# Drosophila melanogaster Esyt2 (Extended synaptotagmin-like protein 2, isoform C)

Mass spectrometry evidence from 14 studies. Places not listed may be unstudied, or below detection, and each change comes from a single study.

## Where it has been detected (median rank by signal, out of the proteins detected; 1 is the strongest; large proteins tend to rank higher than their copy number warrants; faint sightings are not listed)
- trachea: rank 120 of 700 (1 study)
- male accessory gland: rank 460 of 1500 (1 study)
- female reproductive tract: rank 640 of 1700 (1 study)
- head: rank 1300 of 5300 (3 studies, 1100 to 1600)
- prepupa: rank 1700 of 6900 (1 study)
- midgut: rank 1200 of 2400 (1 study)
- whole body: rank 1400 of 3100 (3 studies, 860 to 2100)
- flight muscle: rank 1200 of 2200 (1 study)
- larva: rank 1800 of 5100 (2 studies, 1500 to 2100)
- testis: rank 3400 of 5700 (1 study)

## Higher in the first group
- lgl mutant vs wild type, at 18 h, in heads of adult Drosophila melanogaster: 2.7-fold (n=3)
- RpS3 heterozygous mutant vs wild type, in wing imaginal discs of third-instar larvae of Drosophila melanogaster: 1.8-fold (n=3)